argA, Amino-acid acetyltransferase in Pseudomonas putida

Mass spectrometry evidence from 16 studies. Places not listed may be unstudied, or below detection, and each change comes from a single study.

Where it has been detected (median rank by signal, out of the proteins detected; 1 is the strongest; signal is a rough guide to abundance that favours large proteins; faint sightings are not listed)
cultured cells — #780 of 2000 (15 studies, middle half 660 to 840)

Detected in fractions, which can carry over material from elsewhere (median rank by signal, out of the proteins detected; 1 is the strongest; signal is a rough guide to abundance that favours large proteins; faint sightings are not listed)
cultured cells, membranes — #260 of 2400 (1 study)

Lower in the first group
evolved strain LSM1 vs parental strain JE3692, both in high sugar mixture medium [cells of engineered Pseudomonas putida KT2440 strains]: 2.2-fold (n=4)
high sugar mixture vs glucose minimal medium, evolved strain LSM1 [cells of engineered Pseudomonas putida KT2440 strains]: 2.1-fold (n=4)